**Trafficking protein particle complex subunit (Tc00.1047053508961.30) in Trypanosoma cruzi [Q4D0P0]**

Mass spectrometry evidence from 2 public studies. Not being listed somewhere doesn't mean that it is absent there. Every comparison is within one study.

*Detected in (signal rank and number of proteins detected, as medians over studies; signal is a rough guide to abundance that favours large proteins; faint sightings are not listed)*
epimastigotes	#1300 of 7500 (1 study)
amastigotes	#1800 of 4700 (1 study)
cultured cells	#1800 of 3200 (1 study)
trypomastigotes	#2000 of 3400 (1 study)
cultured cells (Trypanosoma cruzi with Rattus norvegicus)	#2100 of 3100 (1 study)

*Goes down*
metacyclic trypomastigotes vs epimastigotes [Trypanosoma cruzi Sylvio X10 metacyclic trypomastigotes purified from culture vs Trypanosoma cruzi Sylvio X10 epimastigotes from axenic culture]: 1.6-fold (n=4)
amastigotes vs epimastigotes [Trypanosoma cruzi Sylvio X10 amastigotes purified from infected H9-C2 cardiomyocyte cultures vs Trypanosoma cruzi Sylvio X10 epimastigotes from axenic culture]: 1.5-fold (n=4)
cell-derived trypomastigotes vs epimastigotes [Trypanosoma cruzi Sylvio X10 cell culture-derived trypomastigotes from infected H9-C2 cardiomyocyte cultures vs Trypanosoma cruzi Sylvio X10 epimastigotes from axenic culture]: 1.6-fold (n=4)